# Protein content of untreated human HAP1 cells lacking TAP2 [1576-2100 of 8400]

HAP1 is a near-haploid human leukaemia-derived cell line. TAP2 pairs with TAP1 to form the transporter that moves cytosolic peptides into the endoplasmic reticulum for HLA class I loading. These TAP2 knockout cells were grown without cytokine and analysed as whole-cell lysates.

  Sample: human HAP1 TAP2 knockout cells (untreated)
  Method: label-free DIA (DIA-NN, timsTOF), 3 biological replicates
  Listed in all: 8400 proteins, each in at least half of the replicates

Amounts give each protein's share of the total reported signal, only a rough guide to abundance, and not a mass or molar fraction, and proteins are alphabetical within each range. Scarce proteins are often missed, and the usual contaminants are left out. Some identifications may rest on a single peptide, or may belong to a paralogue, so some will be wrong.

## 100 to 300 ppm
AARS2 (Alanine--tRNA ligase, mitochondrial); ABCB10 (ATP-binding cassette sub-family B member 10, mitochondrial); ABCB7 (Iron-sulfur clusters transporter ABCB7, mitochondrial); ABCF3 (ATP-binding cassette sub-family F member 3); ACAD9 (Complex I assembly factor ACAD9, mitochondrial); ACOX1 (Peroxisomal acyl-coenzyme A oxidase 1); ADK (Adenosine kinase); ADNP (Activity-dependent neuroprotector homeobox protein); AGFG1 (Arf-GAP domain and FG repeat-containing protein 1); AGK (Acylglycerol kinase, mitochondrial); AGPS (Alkyldihydroxyacetonephosphate synthase, peroxisomal); AHCTF1 (Protein ELYS); AHCYL1 (S-adenosylhomocysteine hydrolase-like protein 1); ALDH3A2 (Aldehyde dehydrogenase family 3 member A2); ALDH6A1 (Methylmalonate-semialdehyde/malonate-semialdehyde dehydrogenase [acylating], mitochondrial); ALKBH5 (RNA demethylase ALKBH5); ANXA11 (Annexin A11); ANXA4 (Annexin A4); APIP (Methylthioribulose-1-phosphate dehydratase); APOO (MICOS complex subunit MIC26); AQR (RNA helicase aquarius); ARAF (Serine/threonine-protein kinase A-Raf); ARFGAP2 (ADP-ribosylation factor GTPase-activating protein 2); ARHGEF1 (Rho guanine nucleotide exchange factor 1); ARL2 (ADP-ribosylation factor-like protein 2); ARL3 (ADP-ribosylation factor-like protein 3); ARMC1 (Armadillo repeat-containing protein 1); ARMT1 (Damage-control phosphatase ARMT1).
ARRB2 (Beta-arrestin-2); ASF1B (Histone chaperone ASF1B); ATL2 (Atlastin-2); ATOX1 (Copper transport protein ATOX1); ATP1B1 (Sodium/potassium-transporting ATPase subunit beta-1); ATP5ME (ATP synthase F(0) complex subunit e, mitochondrial); ATP6AP1 (V-type proton ATPase subunit S1); ATP6V1E1 (V-type proton ATPase subunit E 1); ATP6V1H (V-type proton ATPase subunit H); ATPAF1 (ATP synthase mitochondrial F1 complex assembly factor 1); AURKA (Aurora kinase A); AURKB (Aurora kinase B); BAX (Apoptosis regulator BAX); BAZ1A (Bromodomain adjacent to zinc finger domain protein 1A); BCAM (Basal cell adhesion molecule); BPHL (Serine hydrolase BPHL); BUD23 (18S rRNA (guanine-N(7))-methyltransferase); BUD31 (Protein BUD31 homolog); CALD1 (Caldesmon); CAMK2D (Calcium/calmodulin-dependent protein kinase type II subunit delta); CAPN2 (Calpain-2 catalytic subunit); CAST (Calpastatin); CBX1 (Chromobox protein homolog 1); CBX5 (Chromobox protein homolog 5); CCDC6 (Coiled-coil domain-containing protein 6); CD47 (Leukocyte surface antigen CD47); CDC40 (Pre-mRNA-processing factor 17); CDH2 (Cadherin-2).
CDK11B (Cyclin-dependent kinase 11B); CDK2 (Cyclin-dependent kinase 2); CENPV (Centromere protein V); CEP97 (Centrosomal protein of 97 kDa); CERS2 (Ceramide synthase 2); CFDP1 (Craniofacial development protein 1); CHAF1B (Chromatin assembly factor 1 subunit B); CLPTM1 (Putative lipid scramblase CLPTM1); CLTB (Clathrin light chain B); CMBL (Carboxymethylenebutenolidase homolog); COIL (Coilin); COLGALT1 (Procollagen galactosyltransferase 1); COPS2 (COP9 signalosome complex subunit 2); COQ5 (2-methoxy-6-polyprenyl-1,4-benzoquinol methylase, mitochondrial); CORO7 (Coronin-7); COX5B (Cytochrome c oxidase subunit 5B, mitochondrial); CPD (Carboxypeptidase D); CPOX (Oxygen-dependent coproporphyrinogen-III oxidase, mitochondrial); CPSF1 (Cleavage and polyadenylation specificity factor subunit 1); CPSF2 (Cleavage and polyadenylation specificity factor subunit 2); CPT2 (Carnitine O-palmitoyltransferase 2, mitochondrial); CRYZ (Quinone oxidoreductase); CSTF1 (Cleavage stimulation factor subunit 1); CSTF3 (Cleavage stimulation factor subunit 3); CTBP2 (C-terminal-binding protein 2); CTR9 (RNA polymerase-associated protein CTR9 homolog); CUL1 (Cullin-1); CUL3 (Cullin-3).
CUSTOS (Protein CUSTOS); CWF19L1 (CWF19-like protein 1); DCAF13 (DDB1- and CUL4-associated factor 13); DCK (Deoxycytidine kinase); DCUN1D5 (DCN1-like protein 5); DCXR (L-xylulose reductase); DDX20 (Probable ATP-dependent RNA helicase DDX20); DDX41 (Probable ATP-dependent RNA helicase DDX41); DDX49 (Probable ATP-dependent RNA helicase DDX49); DDX56 (Probable ATP-dependent RNA helicase DDX56); DERL2 (Derlin-2); DHRS7 (Dehydrogenase/reductase SDR family member 7); DICER1 (Endoribonuclease Dicer); DIMT1 (Dimethyladenosine transferase); DNAJB11 (DnaJ homolog subfamily B member 11); DNTTIP2 (Deoxynucleotidyltransferase terminal-interacting protein 2); DOCK1 (Dedicator of cytokinesis protein 1); DPF2 (Zinc finger protein ubi-d4); DPM1 (Dolichol-phosphate mannosyltransferase subunit 1); DSG2 (Desmoglein-2); DTD1 (D-aminoacyl-tRNA deacylase 1); DUSP9 (Dual specificity protein phosphatase 9); DYNC1LI2 (Cytoplasmic dynein 1 light intermediate chain 2); ECH1 (Delta(3,5)-Delta(2,4)-dienoyl-CoA isomerase, mitochondrial); EDC3 (Enhancer of mRNA-decapping protein 3); EDF1 (Endothelial differentiation-related factor 1); EFHD2 (EF-hand domain-containing protein D2); EFNB1 (Ephrin-B1).
EIF2B4 (Translation initiation factor eIF2B subunit delta); EIF2D (Eukaryotic translation initiation factor 2D); EIF4G3 (Eukaryotic translation initiation factor 4 gamma 3); ELOB (Elongin-B); EMC2 (ER membrane protein complex subunit 2); EMC3 (ER membrane protein complex subunit 3); EMC6 (ER membrane protein complex subunit 6); ENSA (Alpha-endosulfine); ENY2 (Transcription and mRNA export factor ENY2); EPB41L2 (Band 4.1-like protein 2); EPB41L3 (Band 4.1-like protein 3); EPPK1 (Epiplakin); EPS8 (Epidermal growth factor receptor kinase substrate 8); ERCC6L (DNA excision repair protein ERCC-6-like); ERGIC1 (Endoplasmic reticulum-Golgi intermediate compartment protein 1); ERLIN2 (Erlin-2); ERP44 (Endoplasmic reticulum resident protein 44); EXOSC1 (Exosome complex component CSL4); EXOSC10 (Exosome complex component 10); EXOSC3 (Exosome complex component RRP40); EXOSC5 (Exosome complex component RRP46); EXOSC8 (Exosome complex component RRP43); FAF1 (FAS-associated factor 1); FAM162A (Protein FAM162A); FANCD2 (Fanconi anemia group D2 protein); FDXR (NADPH:adrenodoxin oxidoreductase, mitochondrial); FERMT2 (Fermitin family homolog 2); FHL1 (Four and a half LIM domains protein 1).
FKBP5 (Peptidyl-prolyl cis-trans isomerase FKBP5); FLII (Protein flightless-1 homolog); FN1 (Fibronectin); FN3K (Fructosamine-3-kinase); FTSJ3 (pre-rRNA 2'-O-ribose RNA methyltransferase FTSJ3); GABARAPL2 (Gamma-aminobutyric acid receptor-associated protein-like 2); GALK2 (N-acetylgalactosamine kinase); GAPVD1 (GTPase-activating protein and VPS9 domain-containing protein 1); GATAD2A (Transcriptional repressor p66-alpha); GATD1 (Glutamine amidotransferase-like class 1 domain-containing protein 1); GATD3 (Glutamine amidotransferase-like class 1 domain-containing protein 3, mitochondrial); GBF1 (Golgi-specific brefeldin A-resistance guanine nucleotide exchange factor 1); GCLC (Glutamate--cysteine ligase catalytic subunit); GET4 (Golgi to ER traffic protein 4 homolog); GFUS (GDP-L-fucose synthase); GGH (Gamma-glutamyl hydrolase); GHITM (Growth hormone-inducible transmembrane protein); GLRX5 (Glutaredoxin-related protein 5, mitochondrial); GNA13 (Guanine nucleotide-binding protein subunit alpha-13); GNAI3 (Guanine nucleotide-binding protein G(i) subunit alpha-3); GNB4 (Guanine nucleotide-binding protein subunit beta-4); GNL1 (Guanine nucleotide-binding protein-like 1); GNL2 (Nucleolar GTP-binding protein 2); GORASP2 (Golgi reassembly-stacking protein 2); GPC3 (Glypican-3); GPD1L (Glycerol-3-phosphate dehydrogenase 1-like protein); GPX4 (Phospholipid hydroperoxide glutathione peroxidase GPX4); GPX8 (Probable glutathione peroxidase 8).
GRK2 (Beta-adrenergic receptor kinase 1); GSS (Glutathione synthetase); GTPBP1 (GTP-binding protein 1); GTSF1 (Gametocyte-specific factor 1); GYG1 (Glycogenin-1); HCCS (Holocytochrome c-type synthase); HDGFL2 (Hepatoma-derived growth factor-related protein 2); HEATR1 (HEAT repeat-containing protein 1); HEBP1 (Heme-binding protein 1); HGS (Hepatocyte growth factor-regulated tyrosine kinase substrate); HIBCH (3-hydroxyisobutyryl-CoA hydrolase, mitochondrial); HINT2 (Adenosine 5'-monophosphoramidase HINT2); HLA-C (HLA class I histocompatibility antigen, C alpha chain); HMGA1 (High mobility group protein HMG-I/HMG-Y); HMGN5 (High mobility group nucleosome-binding domain-containing protein 5); HPF1 (Histone PARylation factor 1); HSD17B11 (Estradiol 17-beta-dehydrogenase 11); HSPBP1 (Hsp70-binding protein 1); IARS2 (Isoleucine--tRNA ligase, mitochondrial); IK (Protein Red); ILKAP (Integrin-linked kinase-associated serine/threonine phosphatase 2C); ILVBL (2-hydroxyacyl-CoA lyase 2); IMP4 (U3 small nucleolar ribonucleoprotein protein IMP4); IPO11 (Importin-11); IPO8 (Importin-8); IRGQ (Immunity-related GTPase family Q protein); IST1 (IST1 homolog); ITPK1 (Inositol-tetrakisphosphate 1-kinase).
IWS1 (Protein IWS1 homolog); JUP (Junction plakoglobin); KAT8 (Histone acetyltransferase KAT8); KCTD15 (BTB/POZ domain-containing protein KCTD15); KIF2A (Kinesin-like protein KIF2A); KIF4A (Chromosome-associated kinesin KIF4A); KPNA1 (Importin subunit alpha-5); KRT8 (Keratin, type II cytoskeletal 8); KYAT3 (Kynurenine--oxoglutarate transaminase 3); LACTB2 (Endoribonuclease LACTB2); LARP4B (La-related protein 4B); LETM1 (Mitochondrial proton/calcium exchanger protein); LGALS1 (Galectin-1); LLPH (Protein LLP homolog); LPCAT1 (Lysophosphatidylcholine acyltransferase 1); LRRC41 (Leucine-rich repeat-containing protein 41); LRRFIP1 (Leucine-rich repeat flightless-interacting protein 1); MAD2L1 (Mitotic spindle assembly checkpoint protein MAD2A); MAP2K2 (Dual specificity mitogen-activated protein kinase kinase 2); MAP3K4 (Mitogen-activated protein kinase kinase kinase 4); MARK2 (Serine/threonine-protein kinase MARK2); MDN1 (Midasin); MED1 (Mediator of RNA polymerase II transcription subunit 1); MEPCE (7SK snRNA methylphosphate capping enzyme); MESD (LRP chaperone MESD); METAP1 (Methionine aminopeptidase 1); METTL13 (eEF1A lysine and N-terminal methyltransferase); MINPP1 (Multiple inositol polyphosphate phosphatase 1).
MLEC (Malectin); MMUT (Methylmalonyl-CoA mutase, mitochondrial); MOB4 (MOB-like protein phocein); MPDU1 (Mannose-P-dolichol utilization defect 1 protein); MPG (DNA-3-methyladenine glycosylase); MRPL39 (Large ribosomal subunit protein mL39); MRPL45 (Large ribosomal subunit protein mL45); MRPS2 (Small ribosomal subunit protein uS2m); MRPS23 (Small ribosomal subunit protein mS23); MRPS24 (Small ribosomal subunit protein uS3m); MRPS28 (Small ribosomal subunit protein bS1m); MRPS31 (Small ribosomal subunit protein mS31); MSI1 (RNA-binding protein Musashi homolog 1); MTAP (S-methyl-5'-thioadenosine phosphorylase); MTFP1 (Mitochondrial fission process protein 1); MTX2 (Metaxin-2); MYCBP (c-Myc-binding protein); MYO1B (Unconventional myosin-Ib); NCOA5 (Nuclear receptor coactivator 5); NCSTN (Nicastrin); NDUFA10 (NADH dehydrogenase [ubiquinone] 1 alpha subcomplex subunit 10, mitochondrial); NDUFA4 (Cytochrome c oxidase subunit NDUFA4); NDUFB10 (NADH dehydrogenase [ubiquinone] 1 beta subcomplex subunit 10); NDUFS1 (NADH-ubiquinone oxidoreductase 75 kDa subunit, mitochondrial); NDUFS7 (NADH dehydrogenase [ubiquinone] iron-sulfur protein 7, mitochondrial); NDUFS8 (NADH dehydrogenase [ubiquinone] iron-sulfur protein 8, mitochondrial); NIPSNAP2 (Protein NipSnap homolog 2); NIT2 (Omega-amidase NIT2).
NOL10 (Nucleolar protein 10); NOL9 (Polynucleotide 5'-hydroxyl-kinase NOL9); NOMO1 (BOS complex subunit NOMO1); NOP14 (Nucleolar protein 14); NOVA1 (RNA-binding protein Nova-1); NPC2 (NPC intracellular cholesterol transporter 2); NPM3 (Nucleoplasmin-3); NSFL1C (NSFL1 cofactor p47); NT5C (5'(3')-deoxyribonucleotidase, cytosolic type); NUBP2 (Cytosolic Fe-S cluster assembly factor NUBP2); NUDT11 (Diphosphoinositol polyphosphate phosphohydrolase 3-beta); NUP153 (Nuclear pore complex protein Nup153); NUP188 (Nucleoporin NUP188); NUP58 (Nucleoporin p58/p45); NUSAP1 (Nucleolar and spindle-associated protein 1); OGA (Protein O-GlcNAcase); OSBP (Oxysterol-binding protein 1); OSBPL8 (Oxysterol-binding protein-related protein 8); OSBPL9 (Oxysterol-binding protein-related protein 9); OVCA2 (Esterase OVCA2); PAAF1 (Proteasomal ATPase-associated factor 1); PACSIN2 (Protein kinase C and casein kinase substrate in neurons protein 2); PALS2 (Protein PALS2); PARN (Poly(A)-specific ribonuclease PARN); PATZ1 (POZ-, AT hook-, and zinc finger-containing protein 1); PAWR (PRKC apoptosis WT1 regulator protein); PCK2 (Phosphoenolpyruvate carboxykinase [GTP], mitochondrial); PCLAF (PCNA-associated factor).
PCYOX1 (Prenylcysteine oxidase 1); PDAP1 (28 kDa heat- and acid-stable phosphoprotein); PDCD6 (Programmed cell death protein 6); PDCL3 (Phosducin-like protein 3); PDE12 (2',5'-phosphodiesterase 12); PDHX (Pyruvate dehydrogenase protein X component, mitochondrial); PDLIM5 (PDZ and LIM domain protein 5); PELO (Protein pelota homolog); PFDN4 (Prefoldin subunit 4); PFDN5 (Prefoldin subunit 5); PGM3 (Phosphoacetylglucosamine mutase); PGP (Glycerol-3-phosphate phosphatase); PHACTR4 (Phosphatase and actin regulator 4); PHKA1 (Phosphorylase b kinase regulatory subunit alpha, skeletal muscle isoform); PHYHIP (Phytanoyl-CoA hydroxylase-interacting protein); PIN4 (Peptidyl-prolyl cis-trans isomerase NIMA-interacting 4); PKN1 (Serine/threonine-protein kinase N1); PLBD2 (Putative phospholipase B-like 2); PLIN3 (Perilipin-3); PLOD1 (Procollagen-lysine,2-oxoglutarate 5-dioxygenase 1); PLOD3 (Multifunctional procollagen lysine hydroxylase and glycosyltransferase LH3); PLRG1 (Pleiotropic regulator 1); PMVK (Phosphomevalonate kinase); POLDIP3 (Polymerase delta-interacting protein 3); POLE3 (DNA polymerase epsilon subunit 3); POLR1A (DNA-directed RNA polymerase I subunit RPA1); POLR1E (DNA-directed RNA polymerase I subunit RPA49); POLR2E (DNA-directed RNA polymerases I, II, and III subunit RPABC1).
PPP1CC (Serine/threonine-protein phosphatase PP1-gamma catalytic subunit); PPP1R10 (Serine/threonine-protein phosphatase 1 regulatory subunit 10); PPP1R12A (Protein phosphatase 1 regulatory subunit 12A); PPP1R8 (Nuclear inhibitor of protein phosphatase 1); PPP2R5D (Serine/threonine-protein phosphatase 2A 56 kDa regulatory subunit delta isoform); PPP3CA (Protein phosphatase 3 catalytic subunit alpha); PPP4C (Serine/threonine-protein phosphatase 4 catalytic subunit); PPP4R1 (Serine/threonine-protein phosphatase 4 regulatory subunit 1); PPP4R3A (Serine/threonine-protein phosphatase 4 regulatory subunit 3A); PREB (Guanine nucleotide-exchange factor SEC12); PRIM1 (DNA primase small subunit); PRKACA (cAMP-dependent protein kinase catalytic subunit alpha); PROCR (Endothelial protein C receptor); PRP4K (Serine/threonine-protein kinase PRP4 homolog); PRPF31 (U4/U6 small nuclear ribonucleoprotein Prp31); PRPF38A (Pre-mRNA-splicing factor 38A); PRRC1 (Protein PRRC1); PRRC2C (Protein PRRC2C); PSMD9 (26S proteasome non-ATPase regulatory subunit 9); PTK2 (Focal adhesion kinase 1); PTK7 (Inactive tyrosine-protein kinase 7); PTMS (Parathymosin); PTPN11 (Tyrosine-protein phosphatase non-receptor type 11); PUM1 (Pumilio homolog 1); PUS7 (Pseudouridylate synthase 7 homolog); PWP1 (Periodic tryptophan protein 1 homolog); PYCR2 (Pyrroline-5-carboxylate reductase 2); PYGB (Glycogen phosphorylase, brain form).
QRICH1 (Transcriptional regulator QRICH1); RAB13 (Ras-related protein Rab-13); RAB1A (Ras-related protein Rab-1A); RAB8A (Ras-related protein Rab-8A); RAB8B (Ras-related protein Rab-8B); RABEP1 (Rab GTPase-binding effector protein 1); RABL6 (Rab-like protein 6); RAD23A (UV excision repair protein RAD23 homolog A); RAPH1 (Ras-associated and pleckstrin homology domains-containing protein 1); RB1 (Retinoblastoma-associated protein); RBM12B (RNA-binding protein 12B); RBM26 (RNA-binding protein 26); RBM28 (RNA-binding protein 28); RCL1 (RNA 3'-terminal phosphate cyclase-like protein); RCN1 (Reticulocalbin-1); RFC1 (Replication factor C subunit 1); RFC3 (Replication factor C subunit 3); RFT1 (Man(5)GlcNAc(2)-PP-dolichol translocation protein RFT1); RIDA (2-iminobutanoate/2-iminopropanoate deaminase); RING1 (E3 ubiquitin-protein ligase RING1); RNF40 (E3 ubiquitin-protein ligase BRE1B); RPL7L1 (Ribosomal protein uL30-like); RPP30 (Ribonuclease P protein subunit p30); RRP1 (Ribosomal RNA processing protein 1 homolog A); RRP15 (RRP15-like protein); RTF1 (RNA polymerase-associated protein RTF1 homolog); RTL8C (Retrotransposon Gag-like protein 8C); S100A6 (Protein S100-A6).
SAMHD1 (Deoxynucleoside triphosphate triphosphohydrolase SAMHD1); SAMM50 (Sorting and assembly machinery component 50 homolog); SAR1B (Small COPII coat GTPase SAR1B); SART1 (U4/U6.U5 tri-snRNP-associated protein 1); SCO1 (Protein SCO1 homolog, mitochondrial); SCP2 (Sterol carrier protein 2); SDAD1 (Protein SDA1 homolog); SDCBP (Syntenin-1); SEC22B (Vesicle-trafficking protein SEC22b); SEC23B (Protein transport protein Sec23B); SEC23IP (SEC23-interacting protein); SEH1L (Nucleoporin SEH1); SELENOF (Selenoprotein F); SEPTIN6 (Septin-6); SEPTIN8 (Septin-8); SIN3A (Paired amphipathic helix protein Sin3a); SLC16A1 (Monocarboxylate transporter 1); SLC25A10 (Mitochondrial dicarboxylate carrier); SLC25A12 (Electrogenic aspartate/glutamate antiporter SLC25A12, mitochondrial); SLC29A1 (Equilibrative nucleoside transporter 1); SLC35B2 (Adenosine 3'-phospho 5'-phosphosulfate transporter 1); SMNDC1 (Survival of motor neuron-related-splicing factor 30); SMPD4 (Sphingomyelin phosphodiesterase 4); SNRPC (U1 small nuclear ribonucleoprotein C); SNTB2 (Beta-2-syntrophin); SNX1 (Sorting nexin-1); SNX12 (Sorting nexin-12); SNX17 (Sorting nexin-17).
SNX3 (Sorting nexin-3); SPAG5 (Sperm-associated antigen 5); SPAG9 (C-Jun-amino-terminal kinase-interacting protein 4); SPCS1 (Signal peptidase complex subunit 1); SPG21 (Maspardin); SPTLC1 (Serine palmitoyltransferase 1); SRC (Proto-oncogene tyrosine-protein kinase Src); SRPRA (Signal recognition particle receptor subunit alpha); SRPRB (Signal recognition particle receptor subunit beta); STK39 (STE20/SPS1-related proline-alanine-rich protein kinase); STUB1 (E3 ubiquitin-protein ligase CHIP); SUCLA2 (Succinate--CoA ligase [ADP-forming] subunit beta, mitochondrial); SUPT5H (Transcription elongation factor SPT5); SUPT6H (Transcription elongation factor SPT6); TARS2 (Threonine--tRNA ligase, mitochondrial); TBL2 (Transducin beta-like protein 2); TBRG4 (FAST kinase domain-containing protein 4); TCAF1 (TRPM8 channel-associated factor 1); THOP1 (Thimet oligopeptidase); THUMPD3 (tRNA (guanine(6)-N(2))-methyltransferase THUMP3); TIMM50 (Mitochondrial import inner membrane translocase subunit TIM50); TIMM8A (Mitochondrial import inner membrane translocase subunit Tim8 A); TKFC (Triokinase/FMN cyclase); TLE3 (Transducin-like enhancer protein 3); TMEM126A (Transmembrane protein 126A); TMOD3 (Tropomodulin-3); TNPO2 (Transportin-2); TNPO3 (Transportin-3).
TOR1AIP1 (Torsin-1A-interacting protein 1); TP53BP1 (TP53-binding protein 1); TPP1 (Tripeptidyl-peptidase 1); TPP2 (Tripeptidyl-peptidase 2); TRIP12 (E3 ubiquitin-protein ligase TRIP12); TRUB1 (Pseudouridylate synthase TRUB1); TTC1 (Tetratricopeptide repeat protein 1); TTC28 (Tetratricopeptide repeat protein 28); TWF1 (Twinfilin-1); TXLNA (Alpha-taxilin); TXLNG (Gamma-taxilin); TXNDC9 (Thioredoxin domain-containing protein 9); UBA3 (NEDD8-activating enzyme E1 catalytic subunit); UBA5 (Ubiquitin-like modifier-activating enzyme 5); UBE2O ((E3-independent) E2 ubiquitin-conjugating enzyme); UBE2T (Ubiquitin-conjugating enzyme E2 T); UBL7 (Ubiquitin-like protein 7); UBR4 (E3 ubiquitin-protein ligase UBR4); UBTF (Nucleolar transcription factor 1); UBXN7 (UBX domain-containing protein 7); UCK2 (Uridine-cytidine kinase 2); UFD1 (Ubiquitin recognition factor in ER-associated degradation protein 1); UFL1 (E3 UFM1-protein ligase 1); UGGT1 (UDP-glucose:glycoprotein glucosyltransferase 1); UMPS (Uridine 5'-monophosphate synthase); UQCRC1 (Cytochrome b-c1 complex subunit 1, mitochondrial); UQCRC2 (Cytochrome b-c1 complex subunit 2, mitochondrial); URM1 (Ubiquitin-related modifier 1).
USP10 (Ubiquitin carboxyl-terminal hydrolase 10); UTP3 (Something about silencing protein 10); VKORC1 (Vitamin K epoxide reductase complex subunit 1); VPS4A (Vacuolar protein sorting-associated protein 4A); WDR33 (pre-mRNA 3' end processing protein WDR33); WDR36 (WD repeat-containing protein 36); XAB2 (Pre-mRNA-splicing factor SYF1); XPNPEP1 (Xaa-Pro aminopeptidase 1); XPNPEP3 (Xaa-Pro aminopeptidase 3); XPO7 (Exportin-7); YES1 (Tyrosine-protein kinase Yes); YKT6 (Synaptobrevin homolog YKT6); YLPM1 (YLP motif-containing protein 1); ZC3H11A (Zinc finger CCCH domain-containing protein 11A); ZC3H15 (Zinc finger CCCH domain-containing protein 15); ZCCHC8 (Zinc finger CCHC domain-containing protein 8); ZMYM3 (Zinc finger MYM-type protein 3); ZNF280C (Zinc finger protein 280C); ZNF428 (Zinc finger protein 428); ZNF512 (Zinc finger protein 512).

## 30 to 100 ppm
ANKZF1 (tRNA endonuclease ANKZF1); AP3D1 (AP-3 complex subunit delta-1); ATAD1 (Outer mitochondrial transmembrane helix translocase); BLM (RecQ-like DNA helicase BLM); BRI3BP (BRI3-binding protein); BUB1B (Mitotic checkpoint serine/threonine-protein kinase BUB1 beta); CASK (Peripheral plasma membrane protein CASK); CDCA8 (Borealin); CNPY2 (Protein canopy homolog 2); DCPS (m7GpppX diphosphatase); DLGAP5 (Disks large-associated protein 5); ELP1 (Elongator complex protein 1); EXOSC7 (Exosome complex component RRP42); GEMIN4 (Gem-associated protein 4); GLYR1 (Cytokine-like nuclear factor N-PAC); GTF3C4 (General transcription factor 3C polypeptide 4); GYS1 (Glycogen [starch] synthase, muscle); IMPDH1 (Inosine-5'-monophosphate dehydrogenase 1); INTS2 (Integrator complex subunit 2); IRF2BP1 (Interferon regulatory factor 2-binding protein 1); KIF22 (Kinesin-like protein KIF22); KIFBP (KIF-binding protein); LAMTOR1 (Ragulator complex protein LAMTOR1).
LARP4 (La-related protein 4); MBLAC2 (Acyl-coenzyme A thioesterase MBLAC2); MRPS27 (Small ribosomal subunit protein mS27); MRPS9 (Small ribosomal subunit protein uS9m); MTCH1 (Mitochondrial carrier homolog 1); MYD88 (Myeloid differentiation primary response protein MyD88); NCKAP1 (Nck-associated protein 1); NOP16 (Nucleolar protein 16); POGZ (Pogo transposable element with ZNF domain); PRKRA (Interferon-inducible double-stranded RNA-dependent protein kinase activator A); PTCD3 (Small ribosomal subunit protein mS39); PUS1 (Pseudouridylate synthase 1 homolog); RPS6KA3 (Ribosomal protein S6 kinase alpha-3); RRAGC (Ras-related GTP-binding protein C); SCAMP4 (Secretory carrier-associated membrane protein 4); SEC24B (Protein transport protein Sec24B); SH3PXD2B (SH3 and PX domain-containing protein 2B); SHPK (Sedoheptulokinase); SLTM (SAFB-like transcription modulator); SUZ12 (Polycomb protein SUZ12); TACO1 (Translational activator of cytochrome c oxidase 1); THOC1 (THO complex subunit 1); TPD52 (Tumor protein D52).
UBE3A (Ubiquitin-protein ligase E3A); UBE4B (Ubiquitin conjugation factor E4 B); UBQLN2 (Ubiquilin-2); UBR7 (Putative E3 ubiquitin-protein ligase UBR7); UNC45A (Protein unc-45 homolog A); UTP14A (U3 small nucleolar RNA-associated protein 14 homolog A); UTP15 (U3 small nucleolar RNA-associated protein 15 homolog); VRK1 (Serine/threonine-protein kinase VRK1); WDR46 (WD repeat-containing protein 46); WDR70 (WD repeat-containing protein 70); WDR74 (WD repeat-containing protein 74).